**Os06g0153800 Proteasome subunit beta in Oryza sativa [Q5VMN4]**

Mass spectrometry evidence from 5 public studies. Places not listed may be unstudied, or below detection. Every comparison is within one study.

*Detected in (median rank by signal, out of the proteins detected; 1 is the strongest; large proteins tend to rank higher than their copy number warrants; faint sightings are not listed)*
* shoot (Oryza sativa with Rhizoctonia solani) [#340 of 4300 (1 study)]
* shoot [#360 of 4300 (1 study)]
* cultured cells [#280 of 1900 (1 study)]
* leaf [#890 of 8200 (2 studies, 860 to 920)]
* seedling [#780 of 4200 (1 study)]

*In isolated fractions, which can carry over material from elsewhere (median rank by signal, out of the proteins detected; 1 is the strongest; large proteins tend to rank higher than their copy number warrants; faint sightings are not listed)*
* shoot, extracellular vesicles (Oryza sativa with Rhizoctonia solani) [#910 of 3300 (1 study)]
* shoot, extracellular vesicles [#1100 of 3900 (1 study)]